Pseudomonas putida PP_1033, Sulfatase domain protein

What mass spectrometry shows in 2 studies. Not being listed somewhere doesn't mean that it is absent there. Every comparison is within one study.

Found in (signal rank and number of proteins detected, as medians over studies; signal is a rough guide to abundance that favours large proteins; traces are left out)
- cultured cells [no. 1800 of 2600 (1 study)]

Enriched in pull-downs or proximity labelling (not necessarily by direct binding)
- Pseudomonas putida KT2440 cells labeled in situ and enriched on streptavidin | PQQ2 probe vs native PQQ | 2.3× (n=4)
- Pseudomonas putida KT2440 cells labeled in situ and enriched on streptavidin | PQQ8 probe vs native PQQ | quantified only in PQQ8 probe (n=4)